# Canis lupus RAB7A Ras-related protein Rab-7a

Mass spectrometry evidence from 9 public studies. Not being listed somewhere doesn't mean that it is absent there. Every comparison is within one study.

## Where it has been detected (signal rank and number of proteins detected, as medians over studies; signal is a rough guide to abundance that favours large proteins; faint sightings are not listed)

  endothelial colony-forming cells  no. 490 of 7200 (1 study)
  MDCK cells (Canis lupus familiaris with Influenza A virus)  no. 240 of 1300 (1 study)
  SI-6 cells (Canis lupus familiaris with Influenza A virus)  no. 260 of 1300 (1 study)
  mammary tumor  no. 350 of 2000 (1 study)
  MDCK cells  no. 390 of 740 (1 study)

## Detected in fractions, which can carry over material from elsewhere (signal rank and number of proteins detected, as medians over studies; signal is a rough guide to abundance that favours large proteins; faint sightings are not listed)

  dog uterine stromal cells, extracellular vesicles  no. 70 of 2200 (1 study)
  duodenum, mucus  no. 290 of 3300 (1 study)
  ileum, mucus  no. 280 of 3100 (1 study)
  jejunum, mucus  no. 310 of 3500 (1 study)
  proximal colon, mucus  no. 330 of 3200 (1 study)
  cecum, mucus  no. 320 of 2700 (1 study)
  distal colon, mucus  no. 370 of 3600 (1 study)
  cerebrospinal fluid, extracellular vesicles  no. 220 of 1300 (1 study)

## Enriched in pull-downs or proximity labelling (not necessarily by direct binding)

  claudin 15 pull-down vs GFP alone [anti-GFP pull-downs from MDCK-C7 cells expressing tagged human claudins or GFP]: 2.6x (n=4)
  Pals1-APEX2-EGFP with H2O2 (0 min) vs no-peroxide control [streptavidin pull-downs of APEX2 proximity-labelled proteins from MDCK-II cells]: 9.3x (n=3)
  Pals1-APEX2-EGFP (0 min) vs NES-APEX2 control [streptavidin pull-downs of APEX2 proximity-labelled proteins from MDCK-II cells]: 2.1x (n=4)

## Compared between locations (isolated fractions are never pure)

  SEC fraction 3 (EV-enriched) vs intact CSF [pooled cerebrospinal fluid from dogs]: 27x higher (n=3)
  SEC fraction 3 vs SEC fraction 4 [pooled cerebrospinal fluid from dogs]: 5.7x higher (n=3)
  SEC fraction 3 vs SEC fraction 5 [pooled cerebrospinal fluid from dogs]: 91x higher (n=3)